== H671_1g2646 Procollagen galactosyltransferase 1, Cricetulus griseus ==

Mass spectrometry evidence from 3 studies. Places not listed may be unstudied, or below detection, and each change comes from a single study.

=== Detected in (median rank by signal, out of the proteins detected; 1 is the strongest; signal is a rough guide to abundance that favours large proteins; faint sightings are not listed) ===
• CHO cells; no. 380 of 1100 (1 study)
• CHO-K1 cells; no. 480 of 910 (1 study)
• V79 cells; no. 1100 of 2200 (1 study)

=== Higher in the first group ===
• concentrated feed (hyperosmolality) vs control medium addition, day 6, in CHO DP-12 cells in fed-batch suspension culture, day 6: 1.5-fold (n=4)
• concentrated feed (hyperosmolality) vs control medium addition, day 8, in CHO DP-12 cells in fed-batch suspension culture, day 8: 1.8-fold (n=4)